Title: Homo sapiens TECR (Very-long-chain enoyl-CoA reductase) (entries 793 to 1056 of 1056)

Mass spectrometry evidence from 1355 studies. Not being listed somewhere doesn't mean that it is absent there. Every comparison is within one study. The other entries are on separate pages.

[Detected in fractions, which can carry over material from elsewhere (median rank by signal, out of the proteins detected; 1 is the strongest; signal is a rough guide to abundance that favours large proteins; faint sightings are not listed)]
  HEK293 cells, polysome fractions 9-10	#100 of 2900 (1 study)
  L363 cells, cell surface	#120 of 3000 (1 study)
  PNT2 cells, membranes	#130 of 3000 (1 study)
  NLF cells, plasma membrane	#160 of 4300 (1 study)
  HEK293 cells, polysome fractions 11-20	#130 of 2300 (1 study)
  SK-N-BE(2)-C cells, plasma membrane	#220 of 4900 (1 study)
  PANC-1 cells, cell surface	#120 of 1400 (1 study)
  Caco-2 cells, membranes	#160 of 2600 (1 study)
  IMR-90 cells, insoluble fraction	#290 of 7300 (1 study)
  lung, extracellular vesicles	#150 of 1800 (1 study)
  SHEP21N cells, membranes	#200 of 3200 (1 study)
  liver, microsomes	#220 of 3800 (1 study)
  MM.1S cells, cell surface	#200 of 2900 (1 study)
  brain white matter, myelin	#260 of 4600 (1 study)
  NBL-S cells, plasma membrane	#280 of 4800 (1 study)
  ARPE-19 cells, late endosomes	#200 of 2400 (1 study)
  HEK293T cells, microsomes	#320 of 6400 (1 study)
  SK-N-AS cells, plasma membrane	#280 of 4400 (1 study)
  IMR-90 cells, soluble fraction	#380 of 7100 (1 study)
  neuroblastoma xenograft, plasma membrane	#300 of 4300 (1 study)
  spinal cord, synaptoneurosomes	#340 of 5500 (1 study)
  SK-BR-3 cells, membranes	#230 of 2500 (1 study)
  AMO-1 cells, cell surface	#240 of 2600 (3 studies, 230 to 520)
  B-ALL cell lines, cell surface	#130 of 750 (1 study)
  SH-SY5Y cells, plasma membrane	#330 of 4600 (1 study)
  16HBE14o- cells, microvesicles	#300 of 3800 (1 study)
  IMR-5 cells, plasma membrane	#340 of 4500 (1 study)
  HEK293T cells, SEC61b-positive ER membrane vesicles	#210 of 1700 (1 study)
  HEK293F cells, microsomes	#300 of 3500 (1 study)
  HEK293T cells, mitochondria	#270 of 2800 (2 studies, 230 to 310)
  glioblastoma cells, mitochondria-associated membranes	#460 of 7500 (1 study)
  THP-1 macrophages, lipid droplets	#210 of 1600 (1 study)
  pancreatic stellate cells, cell surface	#220 of 1800 (1 study)
  SEM cells, cell surface	#270 of 2400 (1 study)
  K562 cells, mitochondria	#330 of 3100 (1 study)
  T128 cells, cell surface	#310 of 2800 (1 study)
  BEAS-2B cells, nucleus	#360 of 3600 (1 study)
  ARH-77 cells, cell surface	#300 of 2500 (1 study)
  retinal pigment epithelium, mitochondria-enriched fraction	#390 of 4100 (1 study)
  HEK293 cells, mitochondria	#360 of 3400 (5 studies, 260 to 590)
  K562 cells, mitochondria insoluble fraction	#330 of 2700 (1 study)
  dermal fibroblasts, extracellular matrix	#240 of 1400 (1 study)
  NB-EBC1 cells, plasma membrane	#450 of 5000 (1 study)
  RS4;11 cells, cell surface	#340 of 2600 (1 study)
  SUP-B15 cells, cell surface	#320 of 2300 (1 study)
  Ewing sarcoma xenograft tumors, plasma membrane (Homo sapiens with Mus musculus)	#280 of 1800 (1 study)
  CD138+ myeloma plasma cells, cell surface	#150 of 510 (1 study)
  Huh7 cells, polysomes	#220 of 1100 (1 study)
  induced pluripotent stem cells, mitochondria-enriched membranes	#400 of 3300 (1 study)
  adipocytes, extracellular vesicles	#210 of 920 (1 study)
  kidney organoids, cellular fraction	#440 of 4100 (1 study)
  HEK293T cells, gel filtration complex fractions	#270 of 1500 (1 study)
  NCCIT cells, membranes	#420 of 3400 (1 study)
  REH cells, cell surface	#350 of 2300 (1 study)
  BV-173 cells, cell surface	#370 of 2500 (1 study)
  PC-3 cells, membranes	#510 of 4600 (1 study)
  KOPN-8 cells, cell surface	#350 of 2100 (1 study)
  MDA-MB-231 cells, nucleus	#510 of 4600 (1 study)
  HCT116 cells, membranes	#420 of 3100 (2 studies, 280 to 560)
  BEL-1 cells, cell surface	#370 of 2300 (1 study)
  TOM-1 cells, cell surface	#370 of 2300 (1 study)
  RPE1 cells, DNA-protein cross-links	#360 of 2200 (1 study)
  MCF7 cells, membrane and organelle fraction	#340 of 1800 (1 study)
  fibroblasts, mitochondria-enriched membranes	#460 of 3100 (1 study)
  EBV B lymphoblastoid cells, cell surface	#440 of 2700 (1 study)
  HAP1 cells, mitochondria	#440 of 2700 (1 study)
  liver, low-speed pellet	#520 of 3600 (1 study)
  ARPE-19 cells, early endosomes	#430 of 2600 (1 study)
  SH-SY5Y cells, extracellular neuromelanin-like granules	#370 of 1900 (1 study)
  HT-1197 cells, amyloid fraction	#340 of 1500 (1 study)
  HCT116 cells, mitochondria	#460 of 2700 (1 study)
  Kelly cells, plasma membrane	#510 of 3400 (1 study)
  RPE1 cells, chromatin	#600 of 4600 (1 study)
  NGP cells, plasma membrane	#660 of 5500 (1 study)
  glomerulus, cellular fraction	#430 of 2300 (1 study)
  HCT116 cells, nucleus	#540 of 3500 (3 studies, 500 to 750)
  coronary artery endothelial cells, nucleus	#320 of 1200 (1 study)
  ascites, extracellular vesicles	#520 of 2900 (1 study)
  myoblasts, membranes	#520 of 3000 (1 study)
  BEAS-2B cells, cytoplasm	#590 of 3800 (1 study)
  U2OS cells, chromatin	#540 of 3100 (1 study)
  HEK293 cells, nucleoplasm	#600 of 3700 (2 studies, 600 to 610)
  hippocampus, lysis buffer extract	#650 of 4300 (1 study)
  HL-60 cells, nucleus	#430 of 1900 (1 study)
  iPSC-derived cardiac fibroblast matrix, decellularized extracellular matrix	#750 of 5700 (1 study)
  cerebral cortex, microvessels	#780 of 6100 (1 study)
  kidney tubulointerstitium, cellular fraction	#470 of 2000 (1 study)
  umbilical vein endothelial cells, mitochondria	#560 of 2900 (1 study)
  kidney organoids, extracellular matrix	#660 of 3500 (1 study)
  DOK cells, migrasomes	#540 of 2300 (1 study)
  H1299 cells, nuclear inclusions	#650 of 3300 (1 study)
  pancreatic cancer cell lines, nucleus	#600 of 2800 (1 study)
  16HBE14o- cells, microvesicles (Homo sapiens with Mycobacteroides abscessus)	#760 of 4500 (1 study)
  KBM-7 cells, chromatin	#650 of 3200 (1 study)
  MRC-5 cells, membranes	#610 of 2800 (1 study)
  MDA-MB-231 cells, membranes	#770 of 4300 (1 study)
  MOLM-13 cells, mitochondria	#550 of 2100 (1 study)
  U2OS cells, mitochondria-enriched membranes	#760 of 3900 (1 study)
  rhabdomyosarcoma cells, membranes	#840 of 4500 (1 study)
  MDA-MB-231 cells, extracellular vesicles	#580 of 2000 (1 study)
  foreskin fibroblasts, nucleus	#870 of 4500 (1 study)
  Huh7 cells, nucleus	#900 of 4200 (1 study)
  MIA PaCa-2 cells, membranes	#660 of 2300 (1 study)
  Huh7 cells, cytoplasm	#1100 of 5700 (1 study)
  A549 cells, early endosomes (Homo sapiens with Influenza A virus)	#1200 of 7400 (1 study)
  K562 cells, lysosomes	#870 of 3700 (1 study)
  iPSC-derived cortical neurons, insoluble fraction	#810 of 3200 (1 study)
  HEK293 cells, soluble fraction	#970 of 4300 (1 study)
  plasma cells, cell surface	#920 of 3500 (1 study)
  A549 cells, late endosomes (Homo sapiens with Influenza A virus)	#1400 of 7200 (1 study)
  hippocampus, RIPA buffer extract	#1100 of 4200 (1 study)
  K562 cells, NP-40-soluble fraction	#1200 of 5400 (1 study)
  angular gyrus, sarkosyl-insoluble fraction	#1400 of 7500 (1 study)
  foreskin fibroblasts, cytoplasm	#1300 of 5900 (1 study)
  cerebral cortex, synaptoneurosomes	#1300 of 5400 (1 study)
  naive pluripotent stem cells, chromatin	#1300 of 5600 (1 study)
  K562 cells, lysosomal insoluble fraction	#1100 of 3600 (1 study)
  iPSC-derived astrocytes, extracellular vesicles (Homo sapiens with JC polyomavirus)	#1100 of 3600 (1 study)
  LAPC-4 cells, extracellular vesicles	#1400 of 5600 (1 study)
  MDA-MB-231 cells, cytosol	#1200 of 4200 (1 study)
  fibroblasts, nucleus (Homo sapiens with Murine respirovirus)	#1500 of 6600 (1 study)
  fibroblasts, organelles	#1600 of 6700 (1 study)
  fibroblasts, nucleus	#1600 of 6600 (1 study)
  retina, RIPA buffer extract	#1400 of 4600 (1 study)
  metastatic melanoma tissue, extracellular vesicles	#1600 of 6000 (1 study)
  fibroblasts, organelles (Homo sapiens with Murine respirovirus)	#1700 of 6700 (1 study)
  engineered vascular tissue, soluble extract	#2200 of 8100 (1 study)
  engineered vascular tissue, ECM-enriched extract (guanidine)	#2200 of 7800 (1 study)

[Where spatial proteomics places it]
  endoplasmic reticulum	U2OS cells, Flp-In 293 cells, MRC-5 cells, HFFF2 cells, fibroblasts, liver, HEK293 cells, SGBS adipocytes, THP-1 cells, iNeurons, CFBE41o- cells, A549 cells

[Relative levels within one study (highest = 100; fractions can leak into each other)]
  HCC70 cells 100, HCC1187 cells 86, HCC1937 cells 85, MCF7 cells 73, down to LCC2 cells 48
  hepatocytes 100, Kupffer cells 33, hepatic stellate cells 18, liver sinusoidal endothelial cells 12
  RKO cells 100, induced pluripotent stem cells 82, HT-29 cells 56
  HL-60 cells 100, THP-1 cells 73, MM1 cells 71, ML-2 cells 65, down to SIG-M5 cells 30
  SK-MEL-3 cells 100, RPMI-7951 cells 79, G-361 cells 66, SH-4 cells 61, down to A375 cells 21
  KYSE-270 cells 100, COR-L24 cells 62, SU.86.86 cells 59, TT cells 47
  adipocytes 100, white adipose tissue 47, stromal vascular fraction 29
  HepG2 cells 100, Huh7 cells 96, PLC/PRF/5 cells 95, SNU-387 cells 91, down to HLE cells 26
  SW1990 cells 100, MIA PaCa-2 cells 92, Panc 10.05 cells 88, HPAC cells 52, down to AsPC-1 cells 34
  A549 cells 100, HEK293 cells 65, GAMG cells 33, HepG2 cells 27, down to U2OS cells 6
  GIN8 cells 100, GIN31 cells 58, GIN28 cells 54, astrocytes 49
  GIN8 cells membranes 100, GIN31 cells membranes 71, GIN28 cells membranes 46, astrocytes membranes 42
  CaOV3 cells 100, OVSAHO cells 57, SK-OV-3 cells 46, A2780 cells 35, down to JHOC-5 cells 22
  fractions of HEK293T cells: REEP5-positive ER membrane vesicles 100, microsomes 10, whole 3
  fractions of HEK293T cells: SEC61b-positive ER membrane vesicles 100, microsomes 15, whole 8
  fractions of MDA-MB-231 cells: motile vesicles 100, blebbisomes 88, large extracellular vesicles 50, small extracellular vesicles 5

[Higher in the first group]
  osteogenic induction for 14 days vs growth medium (day 0), mock control cells — human ASC/TERT1 adipose-derived mesenchymal stem cells carrying an empty vector — 2.7-fold (n=3)
  adipogenic differentiation (14 days) vs undifferentiated — human bone marrow-derived mesenchymal stromal cells expanded in culture — 3.3-fold (n=5)
  Torin plus ATR inhibitor vs Torin alone — cultured human cells (FamC set) — 1.3-fold (n=4)
  rosiglitazone vs solvent control — adipocytes differentiated in culture from stromal vascular fraction cells of human subcutaneous adipose tissue — 7.4-fold (n=7)
  MG132 vs DMSO in cysteine-free medium — human HEK293T cells — 2.2-fold (n=4)
  day 12 of hepatogenic differentiation vs day 0 undifferentiated — human induced pluripotent stem cells undergoing hepatogenic differentiation — 2.4-fold (n=4)
  day 12 of HC3X differentiation vs day 0 undifferentiated — human induced pluripotent stem cells undergoing hepatogenic differentiation — 5.7-fold (n=4)
  day 20 of HC3X differentiation vs day 0 undifferentiated — human induced pluripotent stem cells undergoing hepatogenic differentiation — 4.8-fold (n=4)
  narciclasine (24 h) vs DMSO — human HMC3 microglial cells — 1.6-fold (n=3)
  Torin2 (24 h) vs DMSO — human HMC3 microglial cells — 1.6-fold (n=3)
  induced hepatocytes vs iPSCs, both control — induced hepatocytes differentiated from human iPSCs in culture vs human induced pluripotent stem cells — 2.7-fold (n=5)
  day 2 vs day 0 of neuronal differentiation — H9 human embryonic stem cells differentiating into induced neurons by NGN2 induction — 1.4-fold (n=2)
  iPSC 201B7 vs parental dermal fibroblasts — human induced pluripotent stem cells 201B7 vs human dermal fibroblasts HDF1388 in culture — 1.9-fold (n=3)
  JC polyomavirus infection (day 14) vs mock infection — small extracellular vesicles from the supernatant of human iPSC-derived astrocytes — 1.7-fold (n=4)
  JC polyomavirus infection (day 21) vs mock infection — small extracellular vesicles from the supernatant of human iPSC-derived astrocytes — 2.3-fold (n=4)
  JC polyomavirus infection (day 28) vs mock infection — small extracellular vesicles from the supernatant of human iPSC-derived astrocytes — 1.9-fold (n=4)
  TNFα and IL-1β stimulation (14 days) vs unstimulated — small extracellular vesicles from the supernatant of human iPSC-derived astrocytes — 1.8-fold (n=5)
  day 17 of differentiation vs day 0 — human induced pluripotent stem cells differentiated into keratinocytes in culture — 2-fold (n=5)
  day 7 of neuronal differentiation vs undifferentiated iPSCs — human KOLF2.1J iPSCs differentiated into neurons in culture — 1.8-fold (n=5)
  day 21 of neuronal differentiation vs undifferentiated iPSCs — human KOLF2.1J iPSCs differentiated into neurons in culture — 1.6-fold (n=5)
  day 1 vs day 0 of doxycycline-induced NGN3 differentiation — human NGN3-inducible iPSC-derived neurons (NGN3m line) differentiated in culture — 1.5-fold (n=3)
  day 3 vs day 0 of doxycycline-induced NGN3 differentiation — human NGN3-inducible iPSC-derived neurons (NGN3m line) differentiated in culture — 1.8-fold (n=3)
  day 4 of differentiation vs day 0 iPSCs — human Ff-I01 iPSCs differentiated into hepatocyte-like cells in 2D culture — 2.2-fold (n=2)
  day 7 of differentiation vs day 0 iPSCs — human Ff-I01 iPSCs differentiated into hepatocyte-like cells in 2D culture — 2.3-fold (n=3)
  day 9 of differentiation vs day 0 iPSCs — human Ff-I01 iPSCs differentiated into hepatocyte-like cells in 2D culture — 2.3-fold (n=3)
  day 11 of differentiation vs day 0 iPSCs — human Ff-I01 iPSCs differentiated into hepatocyte-like cells in 2D culture — 3.7-fold (n=3); this study has 3 more such comparisons
  ATP6V1E1 knockdown vs non-targeting control — lysosomes isolated by Lyso-IP from human K562 CRISPRi cells (total lysosomal extract) — 1.7-fold (n=3)
  hepatocellular carcinoma vs intrahepatic cholangiocarcinoma on normal liver — fresh-frozen tumour tissue from patients with liver or bile duct cancers — 1.6-fold (n=6)
  fibrotic uninvolved airways vs non-fibrotic control airways — airway cells laser-microdissected from human lung tissue sections — quantified only in Fibrotic uninvolved (n=6)
  M1 macrophages vs monocytes — monocyte-derived myeloid cells from healthy human blood donors vs monocytes from healthy human blood donors — 2.2-fold (n=3)
  M2 macrophages vs monocytes — monocyte-derived myeloid cells from healthy human blood donors vs monocytes from healthy human blood donors — 2.4-fold (n=3)
  co-culture with neural progenitor cells vs spheroids alone — human MCF-7 breast cancer cells FACS-sorted from 3D spheroids — 1.5-fold (n=4)
  cisplatin-resistant vs cisplatin-sensitive — human MDA-MB-231 triple-negative breast cancer cells — 1.5-fold (n=3)
  day 59 duct-like organoids vs day 13 pancreatic progenitors — pancreatic cells differentiated in vitro from human embryonic stem cell line HUES8 — 1.8-fold (n=3)
  5 uM brequinar (24 h) vs DMSO — human PaTu-8988T pancreatic cancer cells — 1.4-fold (n=3)
  compound T (48 h) vs DMSO — human PC3 cells — 1.7-fold (n=3)
  palbociclib alone (enlarged) vs palbociclib plus Torin1 for 6 days — human RPE1 cells arrested in G1 with palbociclib — 1.8-fold (n=3)
  rosiglitazone vs DMSO (8 days) — in vitro differentiated human SGBS adipocytes — 2-fold (n=3)
  10 µM TBBPS vs DMSO (8 days) — in vitro differentiated human SGBS adipocytes — 1.7-fold (n=4)
  10 µM TCBPS vs DMSO (8 days) — in vitro differentiated human SGBS adipocytes — 1.6-fold (n=4)
  retinoic acid in 10% FBS for 6 days vs undifferentiated — human SH-SY5Y neuroblastoma cells — 3.6-fold (n=3)
  retinoic acid then retinoic acid plus TPA in 10% FBS for 6 days vs undifferentiated — human SH-SY5Y neuroblastoma cells — 2.9-fold (n=3)
  retinoic acid in 3% FBS for 6 days vs undifferentiated — human SH-SY5Y neuroblastoma cells — 2.5-fold (n=3)
  2 days after wounding vs 1 day after wounding — full-thickness skin biopsies from leg wounds of healthy older adults — 1.3-fold (n=14)
  FB23-2 (8 µM, 24 h) vs DMSO — patient-derived SU-DIPGXIII diffuse midline glioma cells — 2.2-fold (n=3)

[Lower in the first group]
  EBV infection (2 days) vs uninfected — primary B cells isolated from human peripheral blood and cultured — 1.4-fold (n=3)
  24 h after induction vs uninduced, both DMSO vehicle — chromatin fraction of human BLaER1 cells — 1.6-fold (n=3)
  prototypic OROV BeAn infection vs mock — brain organoids derived from human induced pluripotent stem cells — 1.5-fold (n=3)
  BT-549 triple-negative breast cancer cells vs non-tumorigenic MCF-10A cells — human BT-549 breast cancer cells vs human MCF-10A breast epithelial cells — 1.8-fold (n=9)
  day 120 vs day 0 of differentiation — human cerebral organoids derived from stem cells — 1.3-fold (n=4)
  primary colorectal carcinoma vs normal adjacent mucosa — colon tissue of patients with metastatic colorectal cancer — 2.5-fold (n=4)
  Torin vs DMSO — cultured human cells (FamC set) — 1.4-fold (n=4)
  active eosinophilic esophagitis vs controls without active disease — esophageal biopsies from people — 1.6-fold (n=15)
  formalin fixation vs fresh-frozen, 120 min heat incubation — human HEK293 cells — 1.8-fold (n=4)
  HNF4A DNA-binding domain deletion vs wild type, at day 9 — hepatic progenitor cells (day 9 of differentiation) derived from human embryonic stem cells — 2-fold (n=4)
  FAM134C-GFP rescue vs double knockout without rescue — human H9 embryonic stem cell-derived induced neurons at day 12 of differentiation — 1.3-fold (n=3)
  iPSC-derived endothelial cells (day 21) vs undifferentiated iPSCs — human iPSC-derived endothelial cells vs human induced pluripotent stem cells — 2.1-fold (n=3)
  RNF19B activation vs non-targeting control, both after CTL019 CAR-T cells — human JeKo-1 mantle cell lymphoma cells with CRISPR activation — 1.7-fold (n=3)
  MYLIP knockdown vs non-targeting control — lysosomes isolated by Lyso-IP from human K562 CRISPRi cells (total lysosomal extract) — 1.3-fold (n=3)
  imatinib-resistant ImR vs parental K562, both drug-free — human K562 chronic myeloid leukemia cells and their imatinib-resistant derivative ImR — 1.4-fold (n=4)
  day 34 vs day 22 of differentiation — kidney organoids differentiated from human induced pluripotent stem cells — 1.9-fold (n=3)
  differentiation day 3 (72 h) vs proliferating myoblasts (day -1) — immortalized human KM155C25 skeletal muscle satellite cells — 1.4-fold (n=3)
  differentiation day 4 (96 h) vs proliferating myoblasts (day -1) — immortalized human KM155C25 skeletal muscle satellite cells — 1.3-fold (n=3)
  hepatocellular carcinoma tumor vs adjacent non-tumor tissue — liver tissue from patients with hepatocellular carcinoma — 1.7-fold (n=124)
  hepatocellular carcinoma tumor vs matched adjacent non-tumor tissue — liver tissue of hepatocellular carcinoma patients — 1.8-fold (n=8)
  lymphocyte-rich hepatocellular carcinoma vs adjacent normal tissue — formalin-fixed paraffin-embedded liver tissue from patients with hepatocellular carcinoma — 1.6-fold (n=13)
  severe alcohol-related hepatitis vs healthy liver — RIPA-soluble protein fraction of human liver tissue — 2.5-fold (n=11)
  apalutamide-resistant vs parental — human LNCaP prostate cancer cells grown as 3D organoids in matrix — 1.5-fold (n=4)
  LNCaP prostate cancer cells vs benign RWPE-1 cells, both in MEM — human LNCaP prostate cancer cells vs human RWPE-1 benign prostate epithelial cells — 1.7-fold (n=3)
  FGF2 (24 h) vs control — human MCF-7 breast cancer cells — 1.6-fold (n=3)
  formalin-fixed paraffin-embedded vs fresh frozen preservation — WHO grade I meningioma tumour tissue from patients — 2-fold (n=8)
  acinar cell carcinoma vs normal — formalin-fixed paraffin-embedded pancreas tissue from people — 3-fold (n=9)
  pancreatoblastoma vs normal — formalin-fixed paraffin-embedded pancreas tissue from people — 2.9-fold (n=9)
  pancreatic ductal adenocarcinoma vs normal — formalin-fixed paraffin-embedded pancreas tissue from people — 3.2-fold (n=9)
  periprosthetic joint infection vs non-infectious arthroplasty failure — sonicate fluid from arthroplasty components removed at revision surgery from people — 1.8-fold (n=24)
  Semliki Forest virus infection vs mock — human THP-1 cells — 1.8-fold (n=4)
  H2O2 (60 min) vs untreated — chromatin fraction of human U2OS cells — 1.7-fold (n=4)
  reconditioning with whole blood vs decellularized — tissue-engineered human veins — 1.3-fold (n=15)
  etoposide-resistant WERI-ETOR vs parental WERI-RB1 — human WERI-RB1 retinoblastoma cells — 2.3-fold (n=5)

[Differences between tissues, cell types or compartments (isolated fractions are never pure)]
  adipocyte-fraction EVs vs stromal vascular fraction EVs — Homo sapiens extracellular vesicles — 3.3-fold higher (n=11)
  primary adipocytes vs stromal vascular fraction — Homo sapiens — 3-fold higher (n=7)
  density fraction 4 (endo-lysosomal-enriched EVs) vs fraction 1 (plasma membrane-enriched EVs) — extracellular vesicles isolated by density gradient from postmortem brain tissue of individuals with Alzheimer's disease — 2.2-fold higher (n=8)
  density fraction 7 (mitochondria-enriched EVs) vs fraction 4 (endo-lysosomal-enriched EVs) — extracellular vesicles isolated by density gradient from postmortem brain tissue of individuals with Alzheimer's disease — 1.6-fold higher (n=8)
  density fraction 8 vs fraction 1 — extracellular vesicles isolated by density gradient from postmortem brain tissue of individuals with Alzheimer's disease — 2.1-fold higher (n=5)
  membrane/organelle fraction vs cytosol, resting cells — Homo sapiens CD4+ T cells — 5.2-fold higher (n=3)
  isolated cerebral vessels vs bulk cortical tissue — cortical brain tissue of healthy adult humans — 7.3-fold higher (n=4)
  nucleus vs cytoplasm in mock-infected cells — Homo sapiens cultured cells — 3.6-fold lower (n=4)
  fibroblasts vs embryonic stem cells — Homo sapiens — 1.6-fold higher (n=3)
  nuclear vs cytoplasmic fraction, mock-infected — Homo sapiens foreskin fibroblasts — 1.9-fold higher (n=3)
  plasma membrane vs crude membrane in HBMEC/ciB cells — Homo sapiens HBMEC/ciB cells — 1.6-fold lower (n=3)
  microsomes vs cell lysate — human HEK293T cells expressing cleavable epitope-tagged REEP5 — 2.9-fold higher (n=3)
  microsomes vs cell lysate — human HEK293T cells expressing cleavable epitope-tagged SEC61b — 1.8-fold higher (n=3)
  hepatic stellate cells vs hepatocytes — Homo sapiens — 5.5-fold lower (n=3)
  HepG2 cells vs PH5CH hepatocytes — Homo sapiens — 1.7-fold higher (n=3)
  HLE cells vs PH5CH hepatocytes — Homo sapiens — 1.7-fold lower (n=3)
  HT-29 cells vs iPSCs — Homo sapiens — 1.4-fold lower (n=3)
  HUVECs vs iPSCs — Homo sapiens — 2.4-fold lower (n=3)
  100,000 g pellet vs 10,000 g pellet — extracellular vesicles from conditioned medium of human Jurkat cells — quantified only in 10K pellet (n=3)
  KURAMOCHI vs OVSAHO cells — Homo sapiens — 1.8-fold lower (n=6)
  KURAMOCHI vs CAOV3 cells — Homo sapiens — 3.2-fold lower (n=6)
  liver sinusoidal endothelial cells vs hepatocytes — Homo sapiens — 7.4-fold lower (n=3)
  MCF-7 vs HEK293 cells — Homo sapiens — 1.7-fold higher (n=3)
  MoVes vs small EVs — extracellular vesicles from human MDA-MB-231 breast cancer cells — 20-fold higher (n=3)
  nucleus vs cytosol — human neural stem cells — 1.6-fold higher (n=4)
  hSYN1::dTomato+ neurons vs SOX2::EGFP+ progenitors at day 40 — Homo sapiens — 1.3-fold lower (n=3)
  islets vs exocrine tissue, non-pregnant — Homo sapiens — 1.6-fold lower (n=6)
  stroma vs tumor epithelium — Homo sapiens — 3.8-fold lower (n=15)
  type II vs type I fibers, before training — Homo sapiens skeletal muscle — 1.7-fold higher (n=12)
  fast-twitch vs slow-twitch fibers, before training — Homo sapiens skeletal muscle fibers — 1.8-fold higher (n=5)
  skull vs pelvis — Homo sapiens — 1.7-fold lower (n=15)
  small extracellular vesicles vs cell lysate — human SW480 colorectal cancer cells — quantified only in SW480 lysate (n=3)
  small membrane-bound remnants vs cell lysate — human SW480 colorectal cancer cells — 2-fold lower (n=3)
  small membrane-bound remnants vs cell lysate — human SW620 colorectal cancer cells — 1.6-fold lower (n=3)
  type 2 vs type 1 fibres, before training — Homo sapiens — 1.6-fold higher (n=4)
  whole adipose tissue vs stromal vascular fraction — Homo sapiens — 1.7-fold higher (n=7)

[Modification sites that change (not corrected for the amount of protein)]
  K2 ubiquitination (GlyGly-Lys) (Q9NZ01): SARS-CoV-2 infection (24 h) vs mock — human A549-ACE2 cells — 3.6-fold higher (n=4)
  K60 acetylation (Q9NZ01): KANSL2 knockout vs wild type — human JJN3 multiple myeloma cells — 1.3-fold lower (n=4)
  S49 phosphorylation (Q9NZ01): LB-100 (4 µM, 12 h) vs untreated — human SW-480 colorectal adenocarcinoma cells — 2.1-fold higher (n=4)